Pseudomonas putida PP_4886 Hcp1 family type VI secretion system effector

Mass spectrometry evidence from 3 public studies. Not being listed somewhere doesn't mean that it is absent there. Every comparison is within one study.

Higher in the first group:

50 uM PQQ vs DMSO, start-phase culture, in Pseudomonas putida KT2440 cells: 1.8-fold (n=4)
acetate vs glucose as sole carbon source, in rhamnolipid-producing Pseudomonas putida JAG1 (KT2440 derivative) cells grown in M9 mineral medium: quantified only in Acetate (n=5)

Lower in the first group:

24 h vs 8 h in deepwell plates, in Pseudomonas putida KT2440 engineered strain 2595: 5-fold (n=3)
48 h vs 8 h in deepwell plates, in Pseudomonas putida KT2440 engineered strain 2595: 7.6-fold (n=3)
48 h vs 8 h in tubes, in Pseudomonas putida KT2440 engineered strain 2595: 8.7-fold (n=3)